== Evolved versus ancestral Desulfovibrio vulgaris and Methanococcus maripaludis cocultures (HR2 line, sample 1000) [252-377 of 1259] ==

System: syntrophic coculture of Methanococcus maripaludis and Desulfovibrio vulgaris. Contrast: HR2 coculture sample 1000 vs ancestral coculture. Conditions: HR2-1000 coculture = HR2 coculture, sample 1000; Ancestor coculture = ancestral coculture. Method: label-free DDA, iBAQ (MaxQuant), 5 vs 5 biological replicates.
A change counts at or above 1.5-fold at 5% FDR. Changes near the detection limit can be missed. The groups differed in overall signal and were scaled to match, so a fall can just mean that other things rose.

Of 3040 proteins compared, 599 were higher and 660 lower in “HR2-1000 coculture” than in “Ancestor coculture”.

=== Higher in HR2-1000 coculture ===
{"Gene": "arsA", "Description": "Putative arsenical pump-driving ATPase", "Organism": "Methanococcus maripaludis", "Factor": "5.4x", "Same direction in": "5/5"}
{"Gene": "DVU_0311", "Description": "Flagellar assembly protein FliH, putative", "Organism": "Nitratidesulfovibrio vulgaris", "Factor": "5.4x", "Same direction in": "5/5"}
{"Gene": "arsC", "Description": "Protein-tyrosine-phosphatase", "Organism": "Nitratidesulfovibrio vulgaris", "Factor": "5.3x", "Same direction in": "5/5"}
{"Gene": "ftsY", "Description": "Signal recognition particle receptor FtsY", "Organism": "Methanococcus maripaludis", "Factor": "5.2x", "Same direction in": "5/5"}
{"Gene": "DVU_0455", "Description": "Xylose isomerase domain protein TIM barrel", "Organism": "Nitratidesulfovibrio vulgaris", "Factor": "5.2x", "Same direction in": "4/4"}
{"Gene": "MMP0270", "Description": "Conserved archaeal protein", "Organism": "Methanococcus maripaludis", "Factor": "5.1x", "Same direction in": "5/5"}
{"Gene": "DVU_0765", "Description": "Hydroxypyruvate reductase, putative", "Organism": "Nitratidesulfovibrio vulgaris", "Factor": "5.1x", "Same direction in": "5/5"}
{"Gene": "fliI", "Description": "Flagellum-specific ATP synthase FliI", "Organism": "Nitratidesulfovibrio vulgaris", "Factor": "4.9x", "Same direction in": "5/5"}
{"Gene": "LigT", "Description": "RNA 2,3-cyclic phosphodiesterase", "Organism": "Methanococcus maripaludis", "Factor": "4.8x", "Same direction in": "5/5"}
{"Gene": "DVU_1852", "Description": "LprI domain-containing protein", "Organism": "Nitratidesulfovibrio vulgaris", "Factor": "4.7x", "Same direction in": "5/5"}
{"Gene": "DVU_0520", "Description": "Flagellar hook-associated protein FlgL, putative", "Organism": "Nitratidesulfovibrio vulgaris", "Factor": "4.7x", "Same direction in": "5/5"}
{"Gene": "DVU_1225", "Description": "Uncharacterized protein", "Organism": "Nitratidesulfovibrio vulgaris", "Factor": "4.6x", "Same direction in": "5/5"}
{"Gene": "MMP0547", "Description": "RecJ related protein", "Organism": "Methanococcus maripaludis", "Factor": "4.6x", "Same direction in": "5/5"}
{"Gene": "DVU_3287", "Description": "Glycosyl transferase, group 2 family protein", "Organism": "Nitratidesulfovibrio vulgaris", "Factor": "4.6x", "Same direction in": "5/5"}
{"Gene": "DVU_1475", "Description": "Phosphate-specific transport system accessory protein PhoU", "Organism": "Nitratidesulfovibrio vulgaris", "Factor": "4.5x", "Same direction in": "5/5"}
{"Gene": "MMP0306", "Description": "Oxidoreductase family member subunit alpha", "Organism": "Methanococcus maripaludis", "Factor": "4.5x", "Same direction in": "5/5"}
{"Gene": "DVU_2675", "Description": "DNA-binding response regulator, LuxR family", "Organism": "Nitratidesulfovibrio vulgaris", "Factor": "4.5x", "Same direction in": "5/5"}
{"Gene": "glnK2", "Description": "Nitrogen regulatory protein P-II", "Organism": "Methanococcus maripaludis", "Factor": "4.4x", "Same direction in": "5/5"}
{"Gene": "DVU_0943", "Description": "UPF0324 membrane protein DVU_0943", "Organism": "Nitratidesulfovibrio vulgaris", "Factor": "4.4x", "Same direction in": "5/5"}
{"Gene": "DVU_3045", "Description": "Histidine kinase", "Organism": "Nitratidesulfovibrio vulgaris", "Factor": "4.4x", "Same direction in": "5/5"}
{"Gene": "feoB", "Description": "Ferrous iron transport protein B", "Organism": "Nitratidesulfovibrio vulgaris", "Factor": "4.3x", "Same direction in": "5/5"}
{"Gene": "sfsA", "Description": "Sugar fermentation stimulation protein homolog", "Organism": "Nitratidesulfovibrio vulgaris", "Factor": "4.3x", "Same direction in": "5/5"}
{"Gene": "MMP1714", "Description": "Robl_LC7 domain-containing protein", "Organism": "Methanococcus maripaludis", "Factor": "4.3x", "Same direction in": "5/5"}
{"Gene": "DVU_2739", "Description": "Phosphoenolpyruvate synthase", "Organism": "Nitratidesulfovibrio vulgaris", "Factor": "4.3x", "Same direction in": "5/5"}
{"Gene": "MMP0453", "Description": "Zinc metalloprotease", "Organism": "Methanococcus maripaludis", "Factor": "4.3x", "Same direction in": "5/5"}
{"Gene": "MMP1387", "Description": "MEMO1 family protein MMP1387", "Organism": "Methanococcus maripaludis", "Factor": "4.3x", "Same direction in": "5/5"}
{"Gene": "DVU_2697", "Description": "Lipoprotein", "Organism": "Nitratidesulfovibrio vulgaris", "Factor": "4.2x", "Same direction in": "5/5"}
{"Gene": "trmD", "Description": "tRNA (guanine-N(1)-)-methyltransferase", "Organism": "Nitratidesulfovibrio vulgaris", "Factor": "4.2x", "Same direction in": "5/5"}
{"Gene": "dacZ", "Description": "Diadenylate cyclase", "Organism": "Methanococcus maripaludis", "Factor": "4.2x", "Same direction in": "5/5"}
{"Gene": "MMP0352", "Description": "UDP-N-acetylglucosamine 3-dehydrogenase", "Organism": "Methanococcus maripaludis", "Factor": "4.2x", "Same direction in": "5/5"}
{"Gene": "hsp20", "Description": "Heat shock protein Hsp20", "Organism": "Methanococcus maripaludis", "Factor": "4.2x", "Same direction in": "5/5"}
{"Gene": "DVU_0401", "Description": "Uncharacterized protein", "Organism": "Nitratidesulfovibrio vulgaris", "Factor": "4.2x", "Same direction in": "5/5"}
{"Gene": "DVU_2962", "Description": "Histidine kinase", "Organism": "Nitratidesulfovibrio vulgaris", "Factor": "4.2x", "Same direction in": "5/5"}
{"Gene": "cbiD", "Description": "Cobalt-precorrin-5B C(1)-methyltransferase", "Organism": "Methanococcus maripaludis", "Factor": "4.1x", "Same direction in": "3/3"}
{"Gene": "MMP0677", "Description": "DUF2124 domain-containing protein", "Organism": "Methanococcus maripaludis", "Factor": "4.1x", "Same direction in": "4/5"}
{"Gene": "DVU_2779", "Description": "Extracellular solute-binding protein, putative", "Organism": "Nitratidesulfovibrio vulgaris", "Factor": "4.1x", "Same direction in": "5/5"}
{"Gene": "MMP0914", "Description": "Conserved hypothetical archaeal protein", "Organism": "Methanococcus maripaludis", "Factor": "4.1x", "Same direction in": "5/5"}
{"Gene": "cobH", "Description": "Precorrin-8X methylmutase", "Organism": "Nitratidesulfovibrio vulgaris", "Factor": "4.1x", "Same direction in": "5/5"}
{"Gene": "MMP0458", "Description": "GH3 auxin-responsive promoter", "Organism": "Methanococcus maripaludis", "Factor": "4x", "Same direction in": "5/5"}
{"Gene": "cheY-1", "Description": "Chemotaxis protein CheY", "Organism": "Nitratidesulfovibrio vulgaris", "Factor": "4x", "Same direction in": "5/5"}
{"Gene": "amtB", "Description": "Ammonium transporter", "Organism": "Methanococcus maripaludis", "Factor": "4x", "Same direction in": "5/5"}
{"Gene": "DVU_2738", "Description": "Histidine kinase", "Organism": "Nitratidesulfovibrio vulgaris", "Factor": "4x", "Same direction in": "5/5"}
{"Gene": "DVU_2545", "Description": "Alcohol dehydrogenase, iron-containing", "Organism": "Nitratidesulfovibrio vulgaris", "Factor": "3.9x", "Same direction in": "5/5"}
{"Gene": "DVU_2841", "Description": "Type II restriction endonuclease, putative", "Organism": "Nitratidesulfovibrio vulgaris", "Factor": "3.9x", "Same direction in": "5/5"}
{"Gene": "MMP0761", "Description": "Uncharacterized protein", "Organism": "Methanococcus maripaludis", "Factor": "3.8x", "Same direction in": "5/5"}
{"Gene": "DVU_2684", "Description": "Type IV pilus assembly PilZ", "Organism": "Nitratidesulfovibrio vulgaris", "Factor": "3.8x", "Same direction in": "5/5"}
{"Gene": "DVU_2964", "Description": "Histidine kinase A domain protein", "Organism": "Nitratidesulfovibrio vulgaris", "Factor": "3.8x", "Same direction in": "5/5"}
{"Gene": "dnaG", "Description": "DNA primase", "Organism": "Nitratidesulfovibrio vulgaris", "Factor": "3.8x", "Same direction in": "5/5"}
{"Gene": "DVU_0269", "Description": "Transcriptional regulator, rrf2 protein, putative", "Organism": "Nitratidesulfovibrio vulgaris", "Factor": "3.8x", "Same direction in": "5/5"}
{"Gene": "DVU_1772", "Description": "Pyridine nucleotide-disulfide oxidoreductase", "Organism": "Nitratidesulfovibrio vulgaris", "Factor": "3.8x", "Same direction in": "5/5"}
{"Gene": "MMP0353", "Description": "UDP-ManNAc 6-dehydrogenase", "Organism": "Methanococcus maripaludis", "Factor": "3.8x", "Same direction in": "5/5"}
{"Gene": "MMP0305", "Description": "Oxidoreductase family member subunit beta", "Organism": "Methanococcus maripaludis", "Factor": "3.8x", "Same direction in": "5/5"}
{"Gene": "MMP1162", "Description": "Flavodoxin:Beta-lactamase-like", "Organism": "Methanococcus maripaludis", "Factor": "3.7x", "Same direction in": "5/5"}
{"Gene": "DVU_1045", "Description": "Uncharacterized protein", "Organism": "Nitratidesulfovibrio vulgaris", "Factor": "3.7x", "Same direction in": "5/5"}
{"Gene": "MMP1715", "Description": "Putative GTPase", "Organism": "Methanococcus maripaludis", "Factor": "3.7x", "Same direction in": "5/5"}
{"Gene": "fabD", "Description": "Malonyl CoA-acyl carrier protein transacylase", "Organism": "Nitratidesulfovibrio vulgaris", "Factor": "3.7x", "Same direction in": "5/5"}
{"Gene": "purT", "Description": "Formate-dependent phosphoribosylglycinamide formyltransferase", "Organism": "Methanococcus maripaludis", "Factor": "3.7x", "Same direction in": "5/5"}
{"Gene": "DVU_3231", "Description": "Flagella-associated GTP-binding protein", "Organism": "Nitratidesulfovibrio vulgaris", "Factor": "3.7x", "Same direction in": "5/5"}
{"Gene": "MMP0689", "Description": "Xanthine/uracil permease family", "Organism": "Methanococcus maripaludis", "Factor": "3.7x", "Same direction in": "5/5"}
{"Gene": "DVU_1765", "Description": "ThiH protein, putative", "Organism": "Nitratidesulfovibrio vulgaris", "Factor": "3.6x", "Same direction in": "5/5"}
{"Gene": "DVU_3019", "Description": "Radical SAM/B12 binding domain protein", "Organism": "Nitratidesulfovibrio vulgaris", "Factor": "3.6x", "Same direction in": "5/5"}
{"Gene": "DVU_2960", "Description": "Sigma-54 dependent transcriptional regulator", "Organism": "Nitratidesulfovibrio vulgaris", "Factor": "3.6x", "Same direction in": "5/5"}
{"Gene": "qor", "Description": "Quinone oxidoreductase", "Organism": "Nitratidesulfovibrio vulgaris", "Factor": "3.5x", "Same direction in": "5/5"}

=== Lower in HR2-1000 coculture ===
{"Gene": "MMP0526", "Protein name": "Uncharacterized protein", "Matched species": "Methanococcus maripaludis", "Factor": "5.5x", "Same direction in": "3/3"}
{"Gene": "DVU_0136", "Protein name": "Thiamine biosynthesis protein ThiS", "Matched species": "Nitratidesulfovibrio vulgaris", "Factor": "5.5x", "Same direction in": "5/5"}
{"Gene": "MMP0209", "Protein name": "HTH cro/C1-type domain-containing protein", "Matched species": "Methanococcus maripaludis", "Factor": "5.4x", "Same direction in": "5/5"}
{"Gene": "ccmF", "Protein name": "Cytochrome c-type biogenesis protein CcmF", "Matched species": "Nitratidesulfovibrio vulgaris", "Factor": "5.4x", "Same direction in": "5/5"}
{"Gene": "mcrA", "Protein name": "Methyl-coenzyme M reductase subunit alpha", "Matched species": "Methanococcus maripaludis", "Factor": "5.4x", "Same direction in": "5/5"}
{"Gene": "mcrB", "Protein name": "Methyl-coenzyme M reductase subunit beta", "Matched species": "Methanococcus maripaludis", "Factor": "5.4x", "Same direction in": "5/5"}
{"Gene": "MMP1703", "Protein name": "Conserved hypothetical archaeal protein", "Matched species": "Methanococcus maripaludis", "Factor": "5.4x", "Same direction in": "5/5"}
{"Gene": "MMP0186", "Protein name": "YrdC-like domain-containing protein", "Matched species": "Methanococcus maripaludis", "Factor": "5.3x", "Same direction in": "5/5"}
{"Gene": "MMP0524", "Protein name": "Possible (U93872) ORF 73, contains large complex repeat CR 73", "Matched species": "Methanococcus maripaludis", "Factor": "5.3x", "Same direction in": "4/4"}
{"Gene": "trpD", "Protein name": "Anthranilate phosphoribosyltransferase", "Matched species": "Methanococcus maripaludis", "Factor": "5.3x", "Same direction in": "5/5"}
{"Gene": "MMP0023", "Protein name": "ClpP class serine protease", "Matched species": "Methanococcus maripaludis", "Factor": "5.3x", "Same direction in": "5/5"}
{"Gene": "leuB", "Protein name": "3-isopropylmalate dehydrogenase", "Matched species": "Nitratidesulfovibrio vulgaris", "Factor": "5.2x", "Same direction in": "5/5"}
{"Gene": "ilvD", "Protein name": "Dihydroxy-acid dehydratase", "Matched species": "Methanococcus maripaludis", "Factor": "5.2x", "Same direction in": "5/5"}
{"Gene": "MMP0313", "Protein name": "Uncharacterized protein", "Matched species": "Methanococcus maripaludis", "Factor": "5.1x", "Same direction in": "5/5"}
{"Gene": "escJ", "Protein name": "Lipoprotein", "Matched species": "Nitratidesulfovibrio vulgaris", "Factor": "5.1x", "Same direction in": "3/3"}
{"Gene": "MMP1509", "Protein name": "UPF0212 protein MMP1509", "Matched species": "Methanococcus maripaludis", "Factor": "5.1x", "Same direction in": "4/4"}
{"Gene": "MMP0337", "Protein name": "Methanogenesis marker protein 6", "Matched species": "Methanococcus maripaludis", "Factor": "5x", "Same direction in": "5/5"}
{"Gene": "DVU_2107", "Protein name": "Dinitrogenase iron-molybdenum cofactor biosynthesis domain-containing protein", "Matched species": "Nitratidesulfovibrio vulgaris", "Factor": "5x", "Same direction in": "5/5"}
{"Gene": "MMP0536", "Protein name": "CGGC domain-containing protein", "Matched species": "Methanococcus maripaludis", "Factor": "5x", "Same direction in": "2/2"}
{"Gene": "pth", "Protein name": "Peptidyl-tRNA hydrolase", "Matched species": "Nitratidesulfovibrio vulgaris", "Factor": "4.9x", "Same direction in": "5/5"}
{"Gene": "DVU_1999", "Protein name": "Sulfate transporter family protein", "Matched species": "Nitratidesulfovibrio vulgaris", "Factor": "4.9x", "Same direction in": "2/2"}
{"Gene": "leuA", "Protein name": "2-isopropylmalate synthase", "Matched species": "Methanococcus maripaludis", "Factor": "4.9x", "Same direction in": "5/5"}
{"Gene": "MMP0448", "Protein name": "Uncharacterized protein", "Matched species": "Methanococcus maripaludis", "Factor": "4.8x", "Same direction in": "5/5"}
{"Gene": "DVU_0101", "Protein name": "Methlytransferase, UbiE/COQ5 family", "Matched species": "Nitratidesulfovibrio vulgaris", "Factor": "4.8x", "Same direction in": "5/5"}
{"Gene": "MMP0575", "Protein name": "Asp-tRNAAsn/Glu-tRNAGln amidotransferase subunit C", "Matched species": "Methanococcus maripaludis", "Factor": "4.8x", "Same direction in": "5/5"}
{"Gene": "mcrG", "Protein name": "Methyl-coenzyme M reductase subunit gamma", "Matched species": "Methanococcus maripaludis", "Factor": "4.8x", "Same direction in": "5/5"}
{"Gene": "gltB", "Protein name": "Archaeal glutamate synthase", "Matched species": "Methanococcus maripaludis", "Factor": "4.8x", "Same direction in": "5/5"}
{"Gene": "MMP0619", "Protein name": "UPF0251 protein MMP0619", "Matched species": "Methanococcus maripaludis", "Factor": "4.8x", "Same direction in": "5/5"}
{"Gene": "MMP0276", "Protein name": "Uncharacterized protein", "Matched species": "Methanococcus maripaludis", "Factor": "4.7x", "Same direction in": "5/5"}
{"Gene": "guaB", "Protein name": "Inosine-5-monophosphate dehydrogenase", "Matched species": "Methanococcus maripaludis", "Factor": "4.6x", "Same direction in": "5/5"}
{"Gene": "MMP0808", "Protein name": "4Fe-4S ferredoxin-type domain-containing protein", "Matched species": "Methanococcus maripaludis", "Factor": "4.6x", "Same direction in": "5/5"}
{"Gene": "DVU_2984", "Protein name": "ARMT1-like_dom domain-containing protein", "Matched species": "Nitratidesulfovibrio vulgaris", "Factor": "4.6x", "Same direction in": "5/5"}
{"Gene": "mop", "Protein name": "Aldehyde oxidoreductase", "Matched species": "Nitratidesulfovibrio vulgaris", "Factor": "4.6x", "Same direction in": "5/5"}
{"Gene": "leuA", "Protein name": "2-isopropylmalate synthase", "Matched species": "Nitratidesulfovibrio vulgaris", "Factor": "4.6x", "Same direction in": "5/5"}
{"Gene": "MMP0002", "Protein name": "UPF0425 pyridoxal phosphate-dependent protein MMP0002", "Matched species": "Methanococcus maripaludis", "Factor": "4.5x", "Same direction in": "5/5"}
{"Gene": "MMP0389", "Protein name": "Ferredoxin", "Matched species": "Methanococcus maripaludis", "Factor": "4.3x", "Same direction in": "3/3"}
{"Gene": "DVU_1581", "Protein name": "Uncharacterized protein", "Matched species": "Nitratidesulfovibrio vulgaris", "Factor": "4.3x", "Same direction in": "5/5"}
{"Gene": "MMP0393", "Protein name": "Phosphoesterase", "Matched species": "Methanococcus maripaludis", "Factor": "4.3x", "Same direction in": "5/5"}
{"Gene": "pyrD", "Protein name": "Dihydroorotate dehydrogenase", "Matched species": "Methanococcus maripaludis", "Factor": "4.2x", "Same direction in": "5/5"}
{"Gene": "trpB", "Protein name": "Tryptophan synthase beta chain", "Matched species": "Methanococcus maripaludis", "Factor": "4.2x", "Same direction in": "5/5"}
{"Gene": "flpA", "Protein name": "Fibrillarin-like rRNA/tRNA 2'-O-methyltransferase", "Matched species": "Methanococcus maripaludis", "Factor": "4.2x", "Same direction in": "5/5"}
{"Gene": "MMP0055", "Protein name": "Conserved hypothetical Archael protein", "Matched species": "Methanococcus maripaludis", "Factor": "4.2x", "Same direction in": "5/5"}
{"Gene": "DVUA0036", "Protein name": "TPR domain protein", "Matched species": "Nitratidesulfovibrio vulgaris", "Factor": "4.2x", "Same direction in": "4/4"}
{"Gene": "DVU_2305", "Protein name": "Phosphate transport regulator", "Matched species": "Nitratidesulfovibrio vulgaris", "Factor": "4.2x", "Same direction in": "5/5"}
{"Gene": "pgk2", "Protein name": "2-phosphoglycerate kinase", "Matched species": "Methanococcus maripaludis", "Factor": "4.2x", "Same direction in": "5/5"}
{"Gene": "DVUA0106", "Protein name": "Type III secretion target, YopN family", "Matched species": "Nitratidesulfovibrio vulgaris", "Factor": "4.1x", "Same direction in": "2/2"}
{"Gene": "DVU_3016", "Protein name": "B12 binding domain protein/radical SAM domain protein", "Matched species": "Nitratidesulfovibrio vulgaris", "Factor": "4.1x", "Same direction in": "5/5"}
{"Gene": "MMP0194", "Protein name": "DUF2202 domain-containing protein", "Matched species": "Methanococcus maripaludis", "Factor": "4.1x", "Same direction in": "2/2"}
{"Gene": "leuD", "Protein name": "3-isopropylmalate dehydratase small subunit", "Matched species": "Nitratidesulfovibrio vulgaris", "Factor": "4.1x", "Same direction in": "5/5"}
{"Gene": "trm1", "Protein name": "tRNA (guanine(26)-N(2))-dimethyltransferase", "Matched species": "Methanococcus maripaludis", "Factor": "4.1x", "Same direction in": "5/5"}
{"Gene": "DVU_2138", "Protein name": "LUD_dom domain-containing protein", "Matched species": "Nitratidesulfovibrio vulgaris", "Factor": "4.1x", "Same direction in": "5/5"}
{"Gene": "MMP0141", "Protein name": "Conserved archaeal protein", "Matched species": "Methanococcus maripaludis", "Factor": "4x", "Same direction in": "5/5"}
{"Gene": "DVU_1247", "Protein name": "SPOR domain-containing protein", "Matched species": "Nitratidesulfovibrio vulgaris", "Factor": "4x", "Same direction in": "5/5"}
{"Gene": "MMP0950", "Protein name": "Uncharacterized protein", "Matched species": "Methanococcus maripaludis", "Factor": "4x", "Same direction in": "5/5"}
{"Gene": "ubiE", "Protein name": "Ubiquinone/menaquinone biosynthesis C-methyltransferase UbiE", "Matched species": "Nitratidesulfovibrio vulgaris", "Factor": "4x", "Same direction in": "5/5"}
{"Gene": "thi4", "Protein name": "Thiamine thiazole synthase", "Matched species": "Methanococcus maripaludis", "Factor": "4x", "Same direction in": "5/5"}
{"Gene": "DVU_1136", "Protein name": "Host-nuclease inhibitor protein Gam, putative", "Matched species": "Nitratidesulfovibrio vulgaris", "Factor": "4x", "Same direction in": "5/5"}
{"Gene": "MMP1198", "Protein name": "Nitrate/sulfonate/bicarbonate ABC transporter ATPase subunit", "Matched species": "Methanococcus maripaludis", "Factor": "4x", "Same direction in": "4/5"}
{"Gene": "MMP0636", "Protein name": "Uncharacterized protein", "Matched species": "Methanococcus maripaludis", "Factor": "3.9x", "Same direction in": "5/5"}
{"Gene": "DVU_0059", "Protein name": "AcrB/AcrD/AcrF family protein", "Matched species": "Nitratidesulfovibrio vulgaris", "Factor": "3.9x", "Same direction in": "4/5"}
{"Gene": "MMP1593", "Protein name": "DUF1743 domain-containing protein", "Matched species": "Methanococcus maripaludis", "Factor": "3.9x", "Same direction in": "5/5"}
{"Gene": "MMP0945", "Protein name": "Glyceraldehyde-3-phosphate ferredoxin oxidoreductase", "Matched species": "Methanococcus maripaludis", "Factor": "3.9x", "Same direction in": "5/5"}
{"Gene": "MMP0046", "Protein name": "Uncharacterized protein", "Matched species": "Methanococcus maripaludis", "Factor": "3.9x", "Same direction in": "5/5"}